Title: QCR9, Cytochrome b-c1 complex subunit 9, mitochondrial in Saccharomyces cerevisiae [P22289]

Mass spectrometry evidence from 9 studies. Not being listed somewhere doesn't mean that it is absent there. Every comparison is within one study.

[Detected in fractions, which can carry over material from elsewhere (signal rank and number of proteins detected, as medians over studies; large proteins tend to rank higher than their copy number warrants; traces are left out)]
cultured cells, mitochondria; no. 160 of 2700 (4 studies, 42 to 790)
cultured cells, 3,000 g pellet; no. 540 of 3900 (1 study)
cultured cells, 1,000 g pellet; no. 590 of 3900 (1 study)

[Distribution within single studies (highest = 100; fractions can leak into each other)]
fractions of cultured cells: 3,000 g pellet 100, 1,000 g pellet 98, 6,000 g pellet 27

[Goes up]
2 h glycerol at 37°C vs glucose, wild type, in Saccharomyces cerevisiae BY4741 cells: 2.2× (n=4)

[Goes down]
nitrogen limitation (C/N 50) vs carbon limitation, in Saccharomyces cerevisiae chemostat cultures at dilution rate 0.2 per hour: 1.6× (n=2)
nitrogen limitation (C/N 115) vs carbon limitation, in Saccharomyces cerevisiae chemostat cultures at dilution rate 0.2 per hour: 1.8× (n=2)
2 h recovery vs YPE growth, wild type, in Saccharomyces cerevisiae cells: 2.4× (n=3)
8 mM DTT (2 h) vs untreated, in whole-cell homogenate of Saccharomyces cerevisiae (strain SSY122) cells grown in SCD medium: quantified only in untreated (n=3)
PSD1 overexpression import stress vs no stress, in whole-cell lysates of W303 yeast expressing V5-Pdr3: 1.5× (n=3)

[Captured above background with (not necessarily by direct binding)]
Psd1-His vs untagged wild type, in Psd1-His containing complexes from mitochondria of Saccharomyces cerevisiae: 2.3× (n=4)